ALA-interacting subunit 1 (ALIS1), Arabidopsis thaliana

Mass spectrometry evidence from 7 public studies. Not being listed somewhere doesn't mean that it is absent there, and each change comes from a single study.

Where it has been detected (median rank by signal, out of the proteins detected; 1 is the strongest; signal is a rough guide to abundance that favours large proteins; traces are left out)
  root — no. 800 of 5500 (2 studies, 480 to 1100)
  whole plant — no. 3200 of 8500 (2 studies, 1800 to 4600)

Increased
  pNHP1 line vs wild type — leaves of 28-day-old Arabidopsis thaliana plants — 2.6x (n=3)
  pNHP2 line vs wild type — leaves of 28-day-old Arabidopsis thaliana plants — 2.7x (n=3)
  snap33-1 mutant vs wild type — 12-day-old Arabidopsis thaliana seedlings — 3.5x (n=3)
  nitrogen starvation vs control with nitrogen, in atg7 knockout — Arabidopsis thaliana plants — quantified only in atg7 N starvation (n=4)
  nitrogen starvation vs control with nitrogen, in atg8 nine-gene mutant — Arabidopsis thaliana plants — quantified only in atg8 N starvation (n=4)

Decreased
  lon1-1 mutant vs wild type Col-0 — 8-day-old dark-grown seedlings of Arabidopsis thaliana — 2x (n=3)
  nitrogen starvation vs control with nitrogen — Arabidopsis thaliana Col-0 plants — 2.2x (n=4)